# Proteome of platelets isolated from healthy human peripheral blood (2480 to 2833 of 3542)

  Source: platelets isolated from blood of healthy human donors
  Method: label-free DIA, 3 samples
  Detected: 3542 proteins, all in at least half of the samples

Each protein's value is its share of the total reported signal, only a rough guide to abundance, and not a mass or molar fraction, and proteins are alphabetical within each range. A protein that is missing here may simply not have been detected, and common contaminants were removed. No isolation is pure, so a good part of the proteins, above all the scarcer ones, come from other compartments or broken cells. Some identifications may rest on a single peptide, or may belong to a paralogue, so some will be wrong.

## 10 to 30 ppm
  ABCA12, Glucosylceramide transporter ABCA12 — annotated in: cytoplasmic vesicle and secretory vesicle membrane
  ABCD3, ATP-binding cassette sub-family D member 3 — annotated in: peroxisome
  ABHD17B, Alpha/beta hydrolase domain-containing protein 17B — annotated in: cell membrane and recycling endosome membrane
  ACAP1, Arf-GAP with coiled-coil, ANK repeat and PH domain-containing protein 1 — annotated in: recycling endosome membrane
  ACOT8, Acyl-coenzyme A thioesterase 8 — annotated in: peroxisome
  ACSL1, Long-chain-fatty-acid--CoA ligase 1 — annotated in: mitochondrion and peroxisome
  ADCY6, Adenylate cyclase type 6 — annotated in: cell membrane and cell projection
  ADK, Adenosine kinase — annotated in: nucleus and cytoplasm
  ADPGK, ADP-dependent glucokinase — annotated in: secreted
  ADRM1, Proteasomal ubiquitin receptor ADRM1 — annotated in: cytoplasm and nucleus
  AFM, Afamin — annotated in: secreted
  AFTPH, Aftiphilin — annotated in: cytoplasm and perinuclear region
  AKR1C3, Aldo-keto reductase family 1 member C3 — annotated in: cytoplasm
  AKT1S1, Proline-rich AKT1 substrate 1 — annotated in: cytoplasm and cytosol
  ALCAM, CD166 antigen — annotated in: cell membrane and cell projection
  ALG2, Alpha-1,3/1,6-mannosyltransferase ALG2 — annotated in: endoplasmic reticulum
  ANKFY1, Rabankyrin-5 — annotated in: cytoplasm and endosome membrane
  ANKMY2, Ankyrin repeat and MYND domain-containing protein 2 — annotated in: cell projection and cilium
  ANKS1A, Ankyrin repeat and SAM domain-containing protein 1A — annotated in: cytoplasm and cell projection
  ANXA2, Annexin A2 — annotated in: secreted and extracellular space
  APAF1, Apoptotic protease-activating factor 1 — annotated in: cytoplasm
  APCS, Serum amyloid P-component — annotated in: secreted
  ARHGAP21, Rho GTPase-activating protein 21 — annotated in: Golgi and cell junction
  ARHGEF1, Rho guanine nucleotide exchange factor 1 — annotated in: cytoplasm and membrane
  ARHGEF7, Rho guanine nucleotide exchange factor 7 — annotated in: cell junction and focal adhesion
  ARMC1, Armadillo repeat-containing protein 1 — annotated in: cytoplasm and mitochondrion
  ARMC6, Armadillo repeat-containing protein 6
  ARMT1, Damage-control phosphatase ARMT1
  ASCC3, Activating signal cointegrator 1 complex subunit 3 — annotated in: nucleus and cytoplasm
  ATL1, Atlastin-1 — annotated in: endoplasmic reticulum and Golgi
  ATP13A2, Polyamine-transporting ATPase 13A2 — annotated in: lysosome and late endosome membrane
  ATP5F1E, ATP synthase F(1) complex subunit epsilon, mitochondrial — annotated in: mitochondrion
  ATP5MJ, ATP synthase F(0) complex subunit j, mitochondrial — annotated in: mitochondrion
  ATXN2L, Ataxin-2-like protein — annotated in: membrane and cytoplasm
  BAG5, BAG family molecular chaperone regulator 5
  BCAT2, Branched-chain-amino-acid aminotransferase, mitochondrial — annotated in: mitochondrion
  BCL2L1, Bcl-2-like protein 1 — annotated in: mitochondrion and cytoplasmic vesicle
  BET1, BET1 homolog — annotated in: endoplasmic reticulum and Golgi
  BET1L, BET1-like protein — annotated in: Golgi
  BIRC6, Dual E2 ubiquitin-conjugating enzyme/E3 ubiquitin-protein ligase BIRC6 — annotated in: Golgi and endosome
  BLOC1S6, Biogenesis of lysosome-related organelles complex 1 subunit 6 — annotated in: cytoplasm and membrane
  BPNT2, Golgi-resident adenosine 3',5'-bisphosphate 3'-phosphatase — annotated in: Golgi
  BSCL2, Seipin — annotated in: endoplasmic reticulum and lipid droplet
  C19orf25, UPF0449 protein C19orf25
  C2CD5, C2 domain-containing protein 5 — annotated in: cytoplasmic vesicle membrane and cytoplasm
  C4B, Complement C4-B — annotated in: secreted and synapse
  C5, Complement C5 — annotated in: secreted and target cell membrane
  C6, Complement component C6 — annotated in: secreted and target cell membrane
  C7orf25, UPF0415 protein C7orf25
  CAMSAP1, Calmodulin-regulated spectrin-associated protein 1 — annotated in: cytoplasm and cytoskeleton
  CARD6, Caspase recruitment domain-containing protein 6
  CARD8, Caspase recruitment domain-containing protein 8 — annotated in: cytoplasm and nucleus
  CC2D1B, Coiled-coil and C2 domain-containing protein 1B — annotated in: nucleus
  CCDC141, Coiled-coil domain-containing protein 141 — annotated in: cytoplasm and cytoskeleton
  CD274, Programmed cell death 1 ligand 1 — annotated in: cell membrane and early endosome membrane
  CD69, Early activation antigen CD69 — annotated in: cell membrane
  CDK17, Cyclin-dependent kinase 17
  CFI, Complement factor I — annotated in: secreted and extracellular space
  CHID1, Chitinase domain-containing protein 1 — annotated in: secreted and lysosome
  CHMP4A, Charged multivesicular body protein 4a — annotated in: cytoplasmic vesicle membrane and late endosome membrane
  CLEC2L, C-type lectin domain family 2 member L — annotated in: membrane
  CLPP, ATP-dependent Clp protease proteolytic subunit, mitochondrial — annotated in: mitochondrion
  CMC2, COX assembly mitochondrial protein 2 homolog — annotated in: mitochondrion
  CNOT9, CCR4-NOT transcription complex subunit 9 — annotated in: nucleus and cytoplasm
  CNRIP1, CB1 cannabinoid receptor-interacting protein 1
  COA3, Cytochrome c oxidase assembly factor 3 homolog, mitochondrial — annotated in: mitochondrion
  COG1, Conserved oligomeric Golgi complex subunit 1 — annotated in: Golgi
  COLEC10, Collectin-10 — annotated in: secreted and Golgi
  COMMD5, COMM domain-containing protein 5 — annotated in: cytoplasm and nucleus
  COMTD1, Catechol O-methyltransferase domain-containing protein 1 — annotated in: membrane
  COPS3, COP9 signalosome complex subunit 3 — annotated in: cytoplasm and nucleus
  CORO7, Coronin-7 — annotated in: Golgi and cytoplasmic vesicle
  CPXM1, Probable carboxypeptidase X1 — annotated in: secreted
  CSDE1, Cold shock domain-containing protein E1 — annotated in: cytoplasm and stress granule
  CSNK1G1, Casein kinase I isoform gamma-1 — annotated in: cytoplasm
  CTSB, Cathepsin B — annotated in: lysosome and melanosome
  CUX1, Homeobox protein cut-like 1 — annotated in: nucleus
  CXCL12, Stromal cell-derived factor 1 — annotated in: secreted
  CXorf38, Uncharacterized protein CXorf38
  CYLD, Ubiquitin carboxyl-terminal hydrolase CYLD — annotated in: cytoplasm and perinuclear region
  DCAF11, DDB1- and CUL4-associated factor 11
  DDRGK1, DDRGK domain-containing protein 1 — annotated in: endoplasmic reticulum
  DDX17, Probable ATP-dependent RNA helicase DDX17 — annotated in: nucleus and nucleolus
  DEGS1, Sphingolipid delta(4)-desaturase DES1 — annotated in: mitochondrion and endoplasmic reticulum
  DESI1, Desumoylating isopeptidase 1 — annotated in: cytoplasm and nucleus
  DHRS11, Dehydrogenase/reductase SDR family member 11 — annotated in: secreted
  DHTKD1, 2-oxoadipate dehydrogenase complex component E1 — annotated in: mitochondrion
  DHX29, ATP-dependent RNA helicase DHX29 — annotated in: cytoplasm
  DMXL1, DmX-like protein 1
  DNAJA2, DnaJ homolog subfamily A member 2 — annotated in: membrane
  DNAJC8, DnaJ homolog subfamily C member 8 — annotated in: nucleus
  DUT, Deoxyuridine 5'-triphosphate nucleotidohydrolase, mitochondrial — annotated in: nucleus and mitochondrion
  ECPAS, Proteasome adapter and scaffold protein ECM29 — annotated in: endoplasmic reticulum and endosome
  EDC3, Enhancer of mRNA-decapping protein 3 — annotated in: cytoplasm and p-body
  EDC4, Enhancer of mRNA-decapping protein 4 — annotated in: cytoplasm and p-body
  EDF1, Endothelial differentiation-related factor 1 — annotated in: cytoplasm and nucleus
  EIF2AK2, Interferon-induced, double-stranded RNA-activated protein kinase — annotated in: cytoplasm and nucleus
  EIF5B, Eukaryotic translation initiation factor 5B — annotated in: cytoplasm
  ELOVL7, Very long chain fatty acid elongase 7 — annotated in: endoplasmic reticulum
  EMC7, Endoplasmic reticulum membrane protein complex subunit 7 — annotated in: endoplasmic reticulum
  EMC8, ER membrane protein complex subunit 8 — annotated in: endoplasmic reticulum
  ENAH, Protein enabled homolog — annotated in: cytoplasm and cytoskeleton
  EPM2AIP1, EPM2A-interacting protein 1 — annotated in: endoplasmic reticulum
  ERC1, ELKS/Rab6-interacting/CAST family member 1 — annotated in: cytoplasm and cytoskeleton
  ERLIN1, Erlin-1 — annotated in: endoplasmic reticulum
  ERLIN2, Erlin-2 — annotated in: endoplasmic reticulum
  EVI5L, EVI5-like protein
  EXOC3, Exocyst complex component 3 — annotated in: cytoplasm and perinuclear region
  EXOC3L2, Exocyst complex component 3-like protein 2
  EXOC4, Exocyst complex component 4 — annotated in: midbody and midbody ring
  F10, Coagulation factor X — annotated in: secreted
  FAF2, FAS-associated factor 2 — annotated in: cytoplasm and lipid droplet
  FAHD2A, Oxaloacetate tautomerase FAHD2A, mitochondrial — annotated in: mitochondrion
  FAM20B, Glycosaminoglycan xylosylkinase — annotated in: Golgi
  FGD3, FYVE, RhoGEF and PH domain-containing protein 3 — annotated in: cytoplasm and cytoskeleton
  FGD4, FYVE, RhoGEF and PH domain-containing protein 4 — annotated in: cytoplasm and cytoskeleton
  FHL2, Four and a half LIM domains protein 2 — annotated in: cytoplasm and nucleus
  FHL3, Four and a half LIM domains protein 3 — annotated in: nucleus and cytoplasm
  FIBP, Acidic fibroblast growth factor intracellular-binding protein — annotated in: nucleus and endomembrane system
  FKBP4, Peptidyl-prolyl cis-trans isomerase FKBP4 — annotated in: cytoplasm and cytosol
  FRMD8/FRMD8P1, FERM domain-containing protein 8 — annotated in: cytoplasm and cytosol
  FRY, Protein furry homolog — annotated in: cytoplasm and cytoskeleton
  FSTL1, Follistatin-related protein 1 — annotated in: secreted
  FUCA2, Plasma alpha-L-fucosidase — annotated in: secreted
  FUNDC2, FUN14 domain-containing protein 2 — annotated in: mitochondrion and nucleus
  GALE, UDP-glucose 4-epimerase
  GAS2L1, GAS2-like protein 1 — annotated in: cytoplasm and cytoskeleton
  GCA, Grancalcin — annotated in: cytoplasm and cytoplasmic granule membrane
  GCDH, Glutaryl-CoA dehydrogenase, mitochondrial — annotated in: mitochondrion
  GCN1, Stalled ribosome sensor GCN1 — annotated in: cytoplasm
  GET4, Golgi to ER traffic protein 4 homolog — annotated in: cytoplasm and cytosol
  GFPT1, Glutamine--fructose-6-phosphate aminotransferase [isomerizing] 1
  GGPS1, Geranylgeranyl pyrophosphate synthase — annotated in: cytoplasm and perinuclear region
  GLRX5, Glutaredoxin-related protein 5, mitochondrial — annotated in: mitochondrion
  GMDS, GDP-mannose 4,6 dehydratase
  GOLGA1, Golgin subfamily A member 1 — annotated in: Golgi and cytoplasmic vesicle
  GOSR2, Golgi SNAP receptor complex member 2 — annotated in: Golgi and endoplasmic reticulum
  GPCPD1, Glycerophosphocholine phosphodiesterase GPCPD1 — annotated in: cytoplasm and cytosol
  GPR107, Protein GPR107 — annotated in: cell membrane and Golgi
  GPR108, Protein GPR108 — annotated in: Golgi
  GRK3, G protein-coupled receptor kinase 3 — annotated in: postsynapse and presynapse
  GSK3A, Glycogen synthase kinase-3 alpha
  GTPBP1, GTP-binding protein 1 — annotated in: cytoplasm
  HABP2, Factor VII-activating protease — annotated in: secreted
  HBS1L, HBS1-like protein — annotated in: cytoplasm
  HNRNPA2B1, Heterogeneous nuclear ribonucleoproteins A2/B1 — annotated in: nucleus and nucleoplasm
  HNRNPD, Heterogeneous nuclear ribonucleoprotein D0 — annotated in: nucleus and cytoplasm
  HNRNPH2, Heterogeneous nuclear ribonucleoprotein H2 — annotated in: nucleus and nucleoplasm
  IARS2, Isoleucine--tRNA ligase, mitochondrial — annotated in: mitochondrion
  IBA57, Iron-sulfur cluster assembly factor IBA57, mitochondrial — annotated in: mitochondrion
  IGKV1D-8, Immunoglobulin kappa variable 1D-8 — annotated in: secreted and cell membrane
  IGKV2-28/IGKV2D-28, Immunoglobulin kappa variable 2-28 — annotated in: secreted and cell membrane
  IGLV1-51, Immunoglobulin lambda variable 1-51 — annotated in: secreted and cell membrane
  IGLV2-8, Immunoglobulin lambda variable 2-8 — annotated in: secreted and cell membrane
  IKBIP, Inhibitor of nuclear factor kappa-B kinase-interacting protein — annotated in: endoplasmic reticulum
  IL6ST, Interleukin-6 receptor subunit beta — annotated in: cell membrane and secreted
  IPO8, Importin-8 — annotated in: cytoplasm and nucleus
  ISLR, Immunoglobulin superfamily containing leucine-rich repeat protein — annotated in: secreted
  ISYNA1, Inositol-3-phosphate synthase 1 — annotated in: cytoplasm
  JAK1, Tyrosine-protein kinase JAK1 — annotated in: endomembrane system
  JMJD7, Bifunctional peptidase and (3S)-lysyl hydroxylase JMJD7 — annotated in: nucleus and cytoplasm
  KATNAL1, Katanin p60 ATPase-containing subunit A-like 1 — annotated in: cytoplasm and cytoskeleton
  KIDINS220, Kinase D-interacting substrate of 220 kDa — annotated in: membrane and late endosome
  LAMC1, Laminin subunit gamma-1 — annotated in: secreted and extracellular space
  LANCL2, LanC-like protein 2 — annotated in: nucleus and cytoplasm
  LBR, Delta(14)-sterol reductase LBR — annotated in: nucleus and endoplasmic reticulum
  LGALS8, Galectin-8 — annotated in: cytoplasmic vesicle and cytoplasm
  LIPA, Lysosomal acid lipase/cholesteryl ester hydrolase — annotated in: lysosome
  LMNA, Prelamin-A/C — annotated in: nucleus and nucleoplasm
  LPIN2, Phosphatidate phosphatase LPIN2 — annotated in: nucleus and cytoplasm
  LRCH4, Leucine-rich repeat and calponin homology domain-containing protein 4 — annotated in: cell membrane
  LRMDA, Leucine-rich melanocyte differentiation-associated protein
  LRRC8A, Volume-regulated anion channel subunit LRRC8A — annotated in: cell membrane and lysosome
  LRRC8D, Volume-regulated anion channel subunit LRRC8D — annotated in: cell membrane and endoplasmic reticulum
  MAN2A1, Alpha-mannosidase 2 — annotated in: Golgi
  MAN2B1, Lysosomal alpha-mannosidase — annotated in: lysosome
  MAP1A, Microtubule-associated protein 1A — annotated in: cytoplasm and cytoskeleton
  MAP1B, Microtubule-associated protein 1B — annotated in: cytoplasm and cytoskeleton
  MAP2K1, Dual specificity mitogen-activated protein kinase kinase 1 — annotated in: cytoplasm and cytoskeleton
  MAP2K6, Dual specificity mitogen-activated protein kinase kinase 6 — annotated in: nucleus and cytoplasm
  MAP4K5, Mitogen-activated protein kinase kinase kinase kinase 5 — annotated in: cytoplasm
  MAPK8IP3, C-Jun-amino-terminal kinase-interacting protein 3 — annotated in: cytoplasm and Golgi
  MCCC2, Methylcrotonoyl-CoA carboxylase beta chain, mitochondrial — annotated in: mitochondrion
  MEAK7, MTOR-associated protein MEAK7 — annotated in: membrane and cytoplasm
  MGAT1, Alpha-1,3-mannosyl-glycoprotein 2-beta-N-acetylglucosaminyltransferase — annotated in: Golgi and cytoplasm
  MICALL1, MICAL-like protein 1 — annotated in: recycling endosome membrane and late endosome membrane
  MIX23, Protein MIX23
  MKRN3/MKRN1, E3 ubiquitin-protein ligase makorin-3 — annotated in: nucleus
  MMGT1, ER membrane protein complex subunit 5 — annotated in: endoplasmic reticulum and Golgi
  MMP1, Interstitial collagenase — annotated in: secreted and extracellular space
  MPC2, Mitochondrial pyruvate carrier 2 — annotated in: mitochondrion
  MRI1, Methylthioribose-1-phosphate isomerase — annotated in: nucleus and cytoplasm
  MRPL13, Large ribosomal subunit protein uL13m — annotated in: mitochondrion
  MTFR1L, Mitochondrial fission regulator 1-like — annotated in: mitochondrion
  MTHFS, 5-formyltetrahydrofolate cyclo-ligase — annotated in: cytoplasm
  MTMR14, Phosphatidylinositol-3,5-bisphosphate 3-phosphatase MTMR14 — annotated in: cytoplasm
  MYL4, Myosin light chain 4
  MYO1F, Unconventional myosin-If
  NAA25, N-alpha-acetyltransferase 25, NatB auxiliary subunit — annotated in: cytoplasm
  NAMPT, Nicotinamide phosphoribosyltransferase — annotated in: nucleus and cytoplasm
  NANS, N-acetylneuraminate-9-phosphate synthase
  NAXD, ATP-dependent (S)-NAD(P)H-hydrate dehydratase — annotated in: mitochondrion
  NCEH1, Neutral cholesterol ester hydrolase 1 — annotated in: cell membrane and microsome
  NCOA7, Nuclear receptor coactivator 7 — annotated in: nucleus
  NDUFA12, NADH dehydrogenase [ubiquinone] 1 alpha subcomplex subunit 12 — annotated in: mitochondrion
  NDUFS3, NADH dehydrogenase [ubiquinone] iron-sulfur protein 3, mitochondrial — annotated in: mitochondrion
  NFAT5, Nuclear factor of activated T-cells 5 — annotated in: nucleus and cytoplasm
  NHEJ1, Non-homologous end-joining factor 1 — annotated in: nucleus and chromosome
  NIPSNAP3B, Protein NipSnap homolog 3B
  NME3, Nucleoside diphosphate kinase 3 — annotated in: mitochondrion and cytoplasm
  NME7, Nucleoside diphosphate kinase homolog 7 — annotated in: cytoplasm and cytoskeleton
  NQO2, Ribosyldihydronicotinamide dehydrogenase [quinone] — annotated in: cytoplasm
  NT5C2, Cytosolic purine 5'-nucleotidase — annotated in: cytoplasm and cytosol
  NUDT12, NAD-capped RNA hydrolase NUDT12 — annotated in: cytoplasm and peroxisome
  NUDT16, U8 snoRNA-decapping enzyme — annotated in: nucleus and nucleoplasm
  OGA, Protein O-GlcNAcase — annotated in: nucleus and cytoplasm
  OLFML2A, Olfactomedin-like protein 2A — annotated in: secreted
  OPHN1, Oligophrenin-1 — annotated in: postsynapse and presynapse
  OPTN, Optineurin — annotated in: cytoplasm and perinuclear region
  OSBPL11, Oxysterol-binding protein-related protein 11 — annotated in: late endosome membrane and Golgi
  OSGEP, tRNA N6-adenosine threonylcarbamoyltransferase — annotated in: cytoplasm and nucleus
  PARP4, Protein mono-ADP-ribosyltransferase PARP4 — annotated in: cytoplasm and nucleus
  PARP9, Protein mono-ADP-ribosyltransferase PARP9 — annotated in: cytoplasm and cytosol
  PCYOX1, Prenylcysteine oxidase 1 — annotated in: lysosome
  PEA15, Astrocytic phosphoprotein PEA-15 — annotated in: cytoplasm
  PEAR1, Platelet endothelial aggregation receptor 1 — annotated in: cell membrane and cell projection
  PEF1, Peflin — annotated in: cytoplasm and endoplasmic reticulum
  PGM3, Phosphoacetylglucosamine mutase
  PHKA2, Phosphorylase b kinase regulatory subunit alpha, liver isoform — annotated in: cell membrane
  PHKG2, Phosphorylase b kinase gamma catalytic chain, liver/testis isoform
  PICALM, Phosphatidylinositol-binding clathrin assembly protein — annotated in: cell membrane and membrane
  PIN4, Peptidyl-prolyl cis-trans isomerase NIMA-interacting 4 — annotated in: nucleus and nucleolus
  PIP4P1, Type 1 phosphatidylinositol 4,5-bisphosphate 4-phosphatase — annotated in: late endosome membrane and lysosome
  PIP4P2, Type 2 phosphatidylinositol 4,5-bisphosphate 4-phosphatase — annotated in: late endosome membrane and lysosome
  PKP2, Plakophilin-2 — annotated in: nucleus and cell junction
  PLCB4, 1-phosphatidylinositol 4,5-bisphosphate phosphodiesterase beta-4 — annotated in: cell membrane
  PLPBP, Pyridoxal phosphate homeostasis protein
  PMM2, Phosphomannomutase 2 — annotated in: cytoplasm
  PNPLA6, Patatin-like phospholipase domain-containing protein 6 — annotated in: endoplasmic reticulum
  PNPO, Pyridoxine-5'-phosphate oxidase
  PNPT1, Polyribonucleotide nucleotidyltransferase 1, mitochondrial — annotated in: cytoplasm and mitochondrion
  PPAT, Amidophosphoribosyltransferase
  PPCDC, Phosphopantothenoylcysteine decarboxylase
  PRRC1, Protein PRRC1 — annotated in: Golgi and cytoplasm
  PRXL2B, Prostamide/prostaglandin F synthase — annotated in: cytoplasm and cytosol
  PSMD5, 26S proteasome non-ATPase regulatory subunit 5
  PSPH, Phosphoserine phosphatase — annotated in: cytoplasm and cytosol
  PTGIR, Prostacyclin receptor — annotated in: cell membrane
  PTPRG, Receptor-type tyrosine-protein phosphatase gamma — annotated in: membrane
  PURA, Transcriptional activator protein Pur-alpha — annotated in: nucleus
  PXK, PX domain-containing protein kinase-like protein — annotated in: cytoplasm and cell membrane
  RAB34, Ras-related protein Rab-34 — annotated in: cytoplasm and Golgi
  RABGGTB, Geranylgeranyl transferase type-2 subunit beta
  RABL3, Rab-like protein 3
  RACK1, Small ribosomal subunit protein RACK1 — annotated in: cell membrane and cytoplasm
  RB1CC1, RB1-inducible coiled-coil protein 1 — annotated in: nucleus and cytoplasm
  RCN2, Reticulocalbin-2 — annotated in: endoplasmic reticulum
  REEP5, Receptor expression-enhancing protein 5 — annotated in: endoplasmic reticulum and sarcoplasmic reticulum membrane
  RHCE/RHD, Blood group Rh(CE) polypeptide — annotated in: membrane
  RHOC, Rho-related GTP-binding protein RhoC — annotated in: cell membrane and cleavage furrow
  RMDN1, Regulator of microtubule dynamics protein 1 — annotated in: cytoplasm and cytoskeleton
  RNASET2, Ribonuclease T2 — annotated in: secreted and lysosome
  RNPEP, Aminopeptidase B — annotated in: secreted
  RPAP3, RNA polymerase II-associated protein 3
  RPL12, Large ribosomal subunit protein uL11 — annotated in: cytoplasm
  RPLP0, Large ribosomal subunit protein uL10 — annotated in: nucleus and cytoplasm
  RPS10, Small ribosomal subunit protein eS10 — annotated in: cytoplasm and nucleus
  RPS25, Small ribosomal subunit protein eS25 — annotated in: cytoplasm
  RPS5, Small ribosomal subunit protein uS7 — annotated in: cytoplasm and nucleus
  RPS6KA1, Ribosomal protein S6 kinase alpha-1 — annotated in: nucleus and cytoplasm
  RTN3, Reticulon-3 — annotated in: endoplasmic reticulum and Golgi
  SCYL2, SCY1-like protein 2 — annotated in: cytoplasmic vesicle and clathrin-coated vesicle
  SDF2L1, Stromal cell-derived factor 2-like protein 1 — annotated in: endoplasmic reticulum
  SEC24B, Protein transport protein Sec24B — annotated in: cytoplasmic vesicle and copii-coated vesicle membrane
  SEMA4D, Semaphorin-4D — annotated in: cell membrane
  SGTB, Small glutamine-rich tetratricopeptide repeat-containing protein beta
  SH3PXD2B, SH3 and PX domain-containing protein 2B — annotated in: cytoplasm and cell projection
  SIKE1, Suppressor of IKBKE 1 — annotated in: cytoplasm
  SLC39A7, Zinc transporter SLC39A7 — annotated in: endoplasmic reticulum and Golgi
  SLC44A2, Choline transporter-like protein 2 — annotated in: cell membrane and mitochondrion
  SLC4A2, Anion exchange protein 2 — annotated in: apical cell membrane and basolateral cell membrane
  SLIRP, SRA stem-loop-interacting RNA-binding protein, mitochondrial — annotated in: mitochondrion and nucleus
  SMTN, Smoothelin — annotated in: cytoplasm and cytoskeleton
  SNX30, Sorting nexin-30 — annotated in: early endosome membrane
  SOS1, Son of sevenless homolog 1
  SPRYD3, SPRY domain-containing protein 3
  SPRYD4, SPRY domain-containing protein 4
  STAM2, Signal transducing adapter molecule 2 — annotated in: cytoplasm and early endosome membrane
  STAT2, Signal transducer and activator of transcription 2 — annotated in: cytoplasm and nucleus
  STAT6, Signal transducer and activator of transcription 6 — annotated in: cytoplasm and nucleus
  STING1, Stimulator of interferon genes protein — annotated in: endoplasmic reticulum and cytoplasm
  STK26, Serine/threonine-protein kinase 26 — annotated in: cytoplasm and Golgi
  STK38L, Serine/threonine-protein kinase 38-like — annotated in: cytoplasm and cytoskeleton
  STOML2, Stomatin-like protein 2, mitochondrial — annotated in: cell membrane and mitochondrion
  STRIP2, Striatin-interacting protein 2 — annotated in: cytoplasm
  SUGT1, Protein SGT1 homolog — annotated in: cytoplasm and nucleus
  SVIL, Supervillin — annotated in: cell membrane and cytoplasm
  TACC2, Transforming acidic coiled-coil-containing protein 2 — annotated in: cytoplasm and nucleus
  TACC3, Transforming acidic coiled-coil-containing protein 3 — annotated in: cytoplasm and cytoskeleton
  TAPBP, Tapasin — annotated in: endoplasmic reticulum
  TBC1D20, TBC1 domain family member 20 — annotated in: membrane
  TBCD, Tubulin-specific chaperone D — annotated in: cell junction and tight junction
  TBCEL, Tubulin-specific chaperone cofactor E-like protein — annotated in: cytoplasm and cytoskeleton
  TEC, Tyrosine-protein kinase Tec — annotated in: cytoplasm and cell membrane
  TEX2, Testis-expressed protein 2 — annotated in: endoplasmic reticulum and nucleus
  TIMM10, Mitochondrial import inner membrane translocase subunit Tim10 — annotated in: mitochondrion
  TMED10, Transmembrane emp24 domain-containing protein 10 — annotated in: endoplasmic reticulum and Golgi
  TMED2, Transmembrane emp24 domain-containing protein 2 — annotated in: cytoplasmic vesicle membrane and cytoplasmic vesicle
  TMLHE, Trimethyllysine dioxygenase, mitochondrial — annotated in: mitochondrion
  TOR1B, Torsin-1B — annotated in: endoplasmic reticulum and nucleus
  TPD52, Tumor protein D52
  TRAF2, TNF receptor-associated factor 2 — annotated in: cytoplasm
  TRAF6, TNF receptor-associated factor 6 — annotated in: cytoplasm and cell cortex
  TRAPPC10, Trafficking protein particle complex subunit 10 — annotated in: Golgi
  TRAPPC12, Trafficking protein particle complex subunit 12 — annotated in: endoplasmic reticulum and nucleus
  TRAPPC13, Trafficking protein particle complex subunit 13
  TRAPPC8, Trafficking protein particle complex subunit 8 — annotated in: Golgi
  TRIM13, E3 ubiquitin-protein ligase TRIM13 — annotated in: endoplasmic reticulum
  TRIM4, E3 ubiquitin-protein ligase TRIM4 — annotated in: cytoplasm
  TRIO, Triple functional domain protein — annotated in: cytoplasm and cell projection
  TRIOBP, TRIO and F-actin-binding protein — annotated in: nucleus and cytoplasm
  TSC22D3, TSC22 domain family protein 3 — annotated in: cytoplasm and nucleus
  TSPAN33, Tetraspanin-33 — annotated in: cell membrane and cell junction
  TTC38, Tetratricopeptide repeat protein 38
  TTC7B, Tetratricopeptide repeat protein 7B — annotated in: cytoplasm and cytosol
  TXN2, Thioredoxin, mitochondrial — annotated in: mitochondrion
  TXNL4B, Thioredoxin-like protein 4B — annotated in: nucleus
  UACA, Uveal autoantigen with coiled-coil domains and ankyrin repeats — annotated in: nucleus and cytoplasm
  UBE2G2, Ubiquitin-conjugating enzyme E2 G2 — annotated in: endoplasmic reticulum and lipid droplet
  UBE2Z, Ubiquitin-conjugating enzyme E2 Z — annotated in: cytoplasm and nucleus
  UBE3C, Ubiquitin-protein ligase E3C
  UBE4B, Ubiquitin conjugation factor E4 B — annotated in: cytoplasm and nucleus
  UBQLN1, Ubiquilin-1 — annotated in: cytoplasm and nucleus
  UBR1, E3 ubiquitin-protein ligase UBR1 — annotated in: cytoplasm and cytosol
  USP10, Ubiquitin carboxyl-terminal hydrolase 10 — annotated in: cytoplasm and nucleus
  VAC14, Protein VAC14 homolog — annotated in: endosome membrane and microsome membrane
  VBP1, Prefoldin subunit 3 — annotated in: cytoplasm and nucleus
  VIL1, Villin-1 — annotated in: cytoplasm and cytoskeleton
  VIPAS39, Spermatogenesis-defective protein 39 homolog — annotated in: cytoplasm and cytoplasmic vesicle
  VPS11, Vacuolar protein sorting-associated protein 11 homolog — annotated in: endosome and late endosome membrane
  VPS26C, Vacuolar protein sorting-associated protein 26C — annotated in: endosome
  VPS35L, VPS35 endosomal protein-sorting factor-like — annotated in: membrane and endosome
  VPS37A, Vacuolar protein sorting-associated protein 37A — annotated in: late endosome membrane and nucleus
  VPS39, Vam6/Vps39-like protein — annotated in: cytoplasm and lysosome
  WASHC4, WASH complex subunit 4 — annotated in: early endosome
  WDR91, WD repeat-containing protein 91 — annotated in: early endosome membrane and late endosome membrane
  WIPI2, WD repeat domain phosphoinositide-interacting protein 2 — annotated in: preautophagosomal structure membrane
  YARS2, Tyrosine--tRNA ligase, mitochondrial — annotated in: mitochondrion
  ZFYVE21, Zinc finger FYVE domain-containing protein 21 — annotated in: cell junction and focal adhesion
  ZNRF2, E3 ubiquitin-protein ligase ZNRF2 — annotated in: endosome membrane and lysosome

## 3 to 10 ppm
  KANK2, KN motif and ankyrin repeat domain-containing protein 2
  SIGIRR, Single Ig IL-1-related receptor
  TBL2, Transducin beta-like protein 2
  ZC3HAV1L, Zinc finger CCCH-type antiviral protein 1-like